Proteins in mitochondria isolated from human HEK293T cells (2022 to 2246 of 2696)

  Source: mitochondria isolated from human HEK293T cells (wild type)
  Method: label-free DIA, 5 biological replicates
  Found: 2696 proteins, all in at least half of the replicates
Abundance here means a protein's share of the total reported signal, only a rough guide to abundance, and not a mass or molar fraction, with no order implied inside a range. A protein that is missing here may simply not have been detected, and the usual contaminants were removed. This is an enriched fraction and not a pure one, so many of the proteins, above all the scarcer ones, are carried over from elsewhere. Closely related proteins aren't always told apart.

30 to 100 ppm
  ACLY (ATP-citrate synthase) [P53396]
  ACTL6A (Actin-like protein 6A) [O96019]
  ACTR3 (Actin-related protein 3) [P61158]
  ADAM17 (Disintegrin and metalloproteinase domain-containing protein 17) [P78536]
  ADD3 (Gamma-adducin) [Q9UEY8]
  ADGRL2 (Adhesion G protein-coupled receptor L2) [O95490]
  AGPAT2 (1-acyl-sn-glycerol-3-phosphate acyltransferase beta) [O15120]
  AKAP9 (A-kinase anchor protein 9) [Q99996]
  ALCAM (CD166 antigen) [Q13740]
  ALG11 (GDP-Man:Man(3)GlcNAc(2)-PP-Dol alpha-1,2-mannosyltransferase) [Q2TAA5]
  ALG9 (Alpha-1,2-mannosyltransferase ALG9) [Q9H6U8]
  AMFR (E3 ubiquitin-protein ligase AMFR) [Q9UKV5]
  ANP32E (Acidic leucine-rich nuclear phosphoprotein 32 family member E) [Q9BTT0]
  AP1M1 (AP-1 complex subunit mu-1) [Q9BXS5]
  AP3D1 (AP-3 complex subunit delta-1) [O14617]
  APEX1 (DNA repair nuclease/redox regulator APEX1) [P27695]
  APH1A (Gamma-secretase subunit APH-1A) [Q96BI3]
  API5 (Apoptosis inhibitor 5) [Q9BZZ5]
  APOE (Apolipoprotein E) [P02649]
  ARF6 (ADP-ribosylation factor 6) [P62330]
  ARL6IP6 (ADP-ribosylation factor-like protein 6-interacting protein 6) [Q8N6S5]
  ARPC3 (Actin-related protein 2/3 complex subunit 3) [O15145]
  ATP6V0A2 (V-type proton ATPase 116 kDa subunit a 2) [Q9Y487]
  ATP6V1B2 (V-type proton ATPase subunit B, brain isoform) [P21281]
  B3GALT6 (Beta-1,3-galactosyltransferase 6) [Q96L58]
  BOP1 (Ribosome biogenesis protein BOP1) [Q14137]
  BYSL (Bystin) [Q13895]
  C19orf25 (UPF0449 protein C19orf25) [Q9UFG5]
  CANT1 (Soluble calcium-activated nucleotidase 1) [Q8WVQ1]
  CAPNS1 (Calpain small subunit 1) [P04632]
  CAPRIN1 (Caprin-1) [Q14444]
  CCT6A (T-complex protein 1 subunit zeta) [P40227]
  CDK5RAP2 (CDK5 regulatory subunit-associated protein 2) [Q96SN8]
  CDKN2A (Cyclin-dependent kinase inhibitor 2A) [P42771]
  CETN2 (Centrin-2) [P41208]
  CHD4 (Chromodomain-helicase-DNA-binding protein 4) [Q14839]
  CLNS1A (Methylosome subunit pICln) [P54105]
  CNOT1 (CCR4-NOT transcription complex subunit 1) [A5YKK6]
  CNPY4 (Protein canopy homolog 4) [Q8N129]
  CPNE8 (Copine-8) [Q86YQ8]
  CTPS2 (CTP synthase 2) [Q9NRF8]
  DAG1 (Dystroglycan 1) [Q14118]
  DDB1 (DNA damage-binding protein 1) [Q16531]
  DNAJA2 (DnaJ homolog subfamily A member 2) [O60884]
  ECE1 (Endothelin-converting enzyme 1) [P42892]
  EDEM3 (ER degradation-enhancing alpha-mannosidase-like protein 3) [Q9BZQ6]
  EEF1E1 (Eukaryotic translation elongation factor 1 epsilon-1) [O43324]
  EIF3B (Eukaryotic translation initiation factor 3 subunit B) [P55884]
  EIF4G2 (Eukaryotic translation initiation factor 4 gamma 2) [P78344]
  ELAVL2 (ELAV-like protein 2) [Q12926]
  EMC9 (ER membrane protein complex subunit 9) [Q9Y3B6]
  ENO2 (Gamma-enolase) [P09104]
  ENPP1 (Ectonucleotide pyrophosphatase/phosphodiesterase family member 1) [P22413]
  ETF1 (Eukaryotic peptide chain release factor subunit 1) [P62495]
  EXT2 (Exostosin-2) [Q93063]
  FADS1 (Acyl-CoA (8-3)-desaturase) [O60427]
  FAM177A1 (Protein FAM177A1) [Q8N128]
  FAM3C (Protein FAM3C) [Q92520]
  FAM98A (Protein FAM98A) [Q8NCA5]
  FASN (Fatty acid synthase) [P49327]
  FBXL4 (F-box/LRR-repeat protein 4) [Q9UKA2]
  FEN1 (Flap endonuclease 1) [P39748]
  FKBP14 (Peptidyl-prolyl cis-trans isomerase FKBP14) [Q9NWM8]
  FKBP4 (Peptidyl-prolyl cis-trans isomerase FKBP4) [Q02790]
  FUNDC1 (FUN14 domain-containing protein 1) [Q8IVP5]
  FXR2 (RNA-binding protein FXR2) [P51116]
  GART (Trifunctional purine biosynthetic protein adenosine-3) [P22102]
  GGH (Gamma-glutamyl hydrolase) [Q92820]
  GGT7 (Glutathione hydrolase 7) [Q9UJ14]
  GLA (Alpha-galactosidase A) [P06280]
  GLE1 (mRNA export factor GLE1) [Q53GS7]
  GNA13 (Guanine nucleotide-binding protein subunit alpha-13) [Q14344]
  GNAI1 (Guanine nucleotide-binding protein G(i) subunit alpha-1) [P63096]
  GOLGA7 (Golgin subfamily A member 7) [Q7Z5G4]
  GOSR1 (Golgi SNAP receptor complex member 1) [O95249]
  GOSR2 (Golgi SNAP receptor complex member 2) [O14653]
  GPATCH4 (G patch domain-containing protein 4) [Q5T3I0]
  GPI (Glucose-6-phosphate isomerase) [P06744]
  HDLBP (Vigilin) [Q00341]
  HNRNPH2 (Heterogeneous nuclear ribonucleoprotein H2) [P55795]
  HOXB9 (Homeobox protein Hox-B9) [P17482]
  HOXC9 (Homeobox protein Hox-C9) [P31274]
  HSPA4 (Heat shock 70 kDa protein 4) [P34932]
  HSPA4L (Heat shock 70 kDa protein 4L) [O95757]
  HSPH1 (Heat shock protein 105 kDa) [Q92598]
  IGF2BP2 (Insulin-like growth factor 2 mRNA-binding protein 2) [Q9Y6M1]
  IK (Protein Red) [Q13123]
  IMP4 (U3 small nucleolar ribonucleoprotein protein IMP4) [Q96G21]
  INA (Alpha-internexin) [Q16352]
  ISOC1 (Isochorismatase domain-containing protein 1) [Q96CN7]
  ITGA5 (Integrin alpha-5) [P08648]
  ITM2B (Integral membrane protein 2B) [Q9Y287]
  ITM2C (Integral membrane protein 2C) [Q9NQX7]
  JPT2 (Jupiter microtubule associated homolog 2) [Q9H910]
  KATNA1 (Katanin p60 ATPase-containing subunit A1) [O75449]
  KNOP1 (Lysine-rich nucleolar protein 1) [Q1ED39]
  LDAH (Lipid droplet-associated hydrolase) [Q9H6V9]
  LIAS (Lipoyl synthase, mitochondrial) [O43766]
  LIG3 (DNA ligase 3) [P49916]
  LIMA1 (LIM domain and actin-binding protein 1) [Q9UHB6]
  LSM5 (U6 snRNA-associated Sm-like protein LSm5) [Q9Y4Y9]
  MACO1 (Macoilin) [Q8N5G2]
  MCAM (Cell surface glycoprotein MUC18) [P43121]
  MCM3 (DNA replication licensing factor MCM3) [P25205]
  MEGF8 (Multiple epidermal growth factor-like domains protein 8) [Q7Z7M0]
  MFAP1 (Microfibrillar-associated protein 1) [P55081]
  MIEN1 (Migration and invasion enhancer 1) [Q9BRT3]
  MMAA (Methylmalonic aciduria type A protein, mitochondrial) [Q8IVH4]
  MPHOSPH10 (U3 small nucleolar ribonucleoprotein protein MPP10) [O00566]
  MRFAP1 (MORF4 family-associated protein 1) [Q9Y605]
  MSMO1 (Methylsterol monooxygenase 1) [Q15800]
  MTG2 (Mitochondrial ribosome-associated GTPase 2) [Q9H4K7]
  MTREX (Exosome RNA helicase MTR4) [P42285]
  MXRA7 (Matrix-remodeling-associated protein 7) [P84157]
  MYADM (Myeloid-associated differentiation marker) [Q96S97]
  MYO19 (Unconventional myosin-XIX) [Q96H55]
  MYO5A (Unconventional myosin-Va) [Q9Y4I1]
  NDRG3 (Protein NDRG3) [Q9UGV2]
  NOP14 (Nucleolar protein 14) [P78316]
  NUDT1 (Oxidized purine nucleoside triphosphate hydrolase) [P36639]
  NUDT6 (Nucleoside diphosphate-linked moiety X motif 6) [P53370]
  NUP153 (Nuclear pore complex protein Nup153) [P49790]
  NUP37 (Nucleoporin Nup37) [Q8NFH4]
  NUP85 (Nuclear pore complex protein Nup85) [Q9BW27]
  OGDHL (2-oxoglutarate dehydrogenase-like, mitochondrial) [Q9ULD0]
  OSBP (Oxysterol-binding protein 1) [P22059]
  OXLD1 (Oxidoreductase-like domain-containing protein 1) [Q5BKU9]
  PACSIN3 (Protein kinase C and casein kinase substrate in neurons protein 3) [Q9UKS6]
  PAICS (Bifunctional phosphoribosylaminoimidazole carboxylase/phosphoribosylaminoimidazole succinocarboxamide synthetase) [P22234]
  PBXIP1 (Pre-B-cell leukemia transcription factor-interacting protein 1) [Q96AQ6]
  PCNA (Proliferating cell nuclear antigen) [P12004]
  PDCD11 (Protein RRP5 homolog) [Q14690]
  PDCD6IP (Programmed cell death 6-interacting protein) [Q8WUM4]
  PDIA5 (Protein disulfide-isomerase A5) [Q14554]
  PEX19 (Peroxisomal biogenesis factor 19) [P40855]
  PI4K2A (Phosphatidylinositol 4-kinase type 2-alpha) [Q9BTU6]
  PIGG (GPI ethanolamine phosphate transferase 2, catalytic subunit) [Q5H8A4]
  PLIN3 (Perilipin-3) [O60664]
  PNN (Pinin) [Q9H307]
  PODXL (Podocalyxin) [O00592]
  POFUT1 (GDP-fucose protein O-fucosyltransferase 1) [Q9H488]
  POGLUT1 (Protein O-glucosyltransferase 1) [Q8NBL1]
  POGLUT2 (Protein O-glucosyltransferase 2) [Q6UW63]
  POMK (Protein O-mannose kinase) [Q9H5K3]
  PPIH (Peptidyl-prolyl cis-trans isomerase H) [O43447]
  PPP1R9B (Neurabin-2) [Q96SB3]
  PRKACB (cAMP-dependent protein kinase catalytic subunit beta) [P22694]
  PRKCA (Protein kinase C alpha type) [P17252]
  PRKCI (Protein kinase C iota type) [P41743]
  PRPF31 (U4/U6 small nuclear ribonucleoprotein Prp31) [Q8WWY3]
  PRPF4 (U4/U6 small nuclear ribonucleoprotein Prp4) [O43172]
  PRPF6 (Pre-mRNA-processing factor 6) [O94906]
  PRRC2A (Protein PRRC2A) [P48634]
  PSMA6 (Proteasome subunit alpha type-6) [P60900]
  PSMB1 (Proteasome subunit beta type-1) [P20618]
  PTPN2 (Tyrosine-protein phosphatase non-receptor type 2) [P17706]
  PURA (Transcriptional activator protein Pur-alpha) [Q00577]
  RAB29 (Ras-related protein Rab-7L1) [O14966]
  RAB34 (Ras-related protein Rab-34) [Q9BZG1]
  RAB39B (Ras-related protein Rab-39B) [Q96DA2]
  RALB (Ras-related protein Ral-B) [P11234]
  RBM10 (RNA-binding protein 10) [P98175]
  REEP6 (Receptor expression-enhancing protein 6) [Q96HR9]
  RFC4 (Replication factor C subunit 4) [P35249]
  RHEB (GTP-binding protein Rheb) [Q15382]
  RTRAF (RNA transcription, translation and transport factor protein) [Q9Y224]
  RUSF1 (RUS family member 1) [Q96GQ5]
  SAP18 (Histone deacetylase complex subunit SAP18) [O00422]
  SCARB2 (Lysosome membrane protein 2) [Q14108]
  SDF2 (Stromal cell-derived factor 2) [Q99470]
  SDHAF4 (Succinate dehydrogenase assembly factor 4, mitochondrial) [Q5VUM1]
  SEC13 (Protein SEC13 homolog) [P55735]
  SEC23A (Protein transport protein Sec23A) [Q15436]
  SF3B4 (Splicing factor 3B subunit 4) [Q15427]
  SLC25A28 (Mitoferrin-2) [Q96A46]
  SLC6A15 (Sodium-dependent neutral amino acid transporter B(0)AT2) [Q9H2J7]
  SMC3 (Structural maintenance of chromosomes protein 3) [Q9UQE7]
  SMNDC1 (Survival of motor neuron-related-splicing factor 30) [O75940]
  SMU1 (WD40 repeat-containing protein SMU1) [Q2TAY7]
  SNAP47 (Synaptosomal-associated protein 47) [Q5SQN1]
  SNIP1 (Smad nuclear-interacting protein 1) [Q8TAD8]
  SNRPC (U1 small nuclear ribonucleoprotein C) [P09234]
  SNX9 (Sorting nexin-9) [Q9Y5X1]
  SPTBN2 (Spectrin beta chain, non-erythrocytic 2) [O15020]
  SRP54 (Signal recognition particle subunit SRP54) [P61011]
  SRP72 (Signal recognition particle subunit SRP72) [O76094]
  SRRT (Serrate RNA effector molecule homolog) [Q9BXP5]
  SRSF2 (Serine/arginine-rich splicing factor 2) [Q01130]
  STUB1 (E3 ubiquitin-protein ligase CHIP) [Q9UNE7]
  STX10 (Syntaxin-10) [O60499]
  STX16 (Syntaxin-16) [O14662]
  STX6 (Syntaxin-6) [O43752]
  STX8 (Syntaxin-8) [Q9UNK0]
  SYMPK (Symplekin) [Q92797]
  TARS1 (Threonine--tRNA ligase 1, cytoplasmic) [P26639]
  TBCA (Tubulin-specific chaperone A) [O75347]
  TBL3 (Transducin beta-like protein 3) [Q12788]
  TMEM106B (Transmembrane protein 106B) [Q9NUM4]
  TMEM143 (Transmembrane protein 143) [Q96AN5]
  TMEM259 (Membralin) [Q4ZIN3]
  TOP2A (DNA topoisomerase 2-alpha) [P11388]
  TPR (Nucleoprotein TPR) [P12270]
  TRMT2B (tRNA (uracil-5-)-methyltransferase homolog B) [Q96GJ1]
  TTC1 (Tetratricopeptide repeat protein 1) [Q99614]
  TTC13 (Tetratricopeptide repeat protein 13) [Q8NBP0]
  TTC17 (Tetratricopeptide repeat protein 17) [Q96AE7]
  U2SURP (U2 snRNP-associated SURP motif-containing protein) [O15042]
  UBE4A (Ubiquitin conjugation factor E4 A) [Q14139]
  UBTF (Nucleolar transcription factor 1) [P17480]
  UHRF1 (E3 ubiquitin-protein ligase UHRF1) [Q96T88]
  USP10 (Ubiquitin carboxyl-terminal hydrolase 10) [Q14694]
  UTP14A (U3 small nucleolar RNA-associated protein 14 homolog A) [Q9BVJ6]
  UTP18 (U3 small nucleolar RNA-associated protein 18 homolog) [Q9Y5J1]
  UTRN (Utrophin) [P46939]
  WDR12 (Ribosome biogenesis protein WDR12) [Q9GZL7]
  WDR36 (WD repeat-containing protein 36) [Q8NI36]
  XRCC1 (DNA repair protein XRCC1) [P18887]
  XXYLT1 (Xyloside xylosyltransferase 1) [Q8NBI6]
  YARS1 (Tyrosine--tRNA ligase, cytoplasmic) [P54577]
  YRDC (Threonylcarbamoyl-AMP synthase) [Q86U90]
  YWHAQ (14-3-3 protein theta) [P27348]
  ZBTB10 (Zinc finger and BTB domain-containing protein 10) [Q96DT7]
  ZDHHC17 (Palmitoyltransferase ZDHHC17) [Q8IUH5]
  ZNF326 (DBIRD complex subunit ZNF326) [Q5BKZ1]
  ZNF593 (Zinc finger protein 593) [O00488]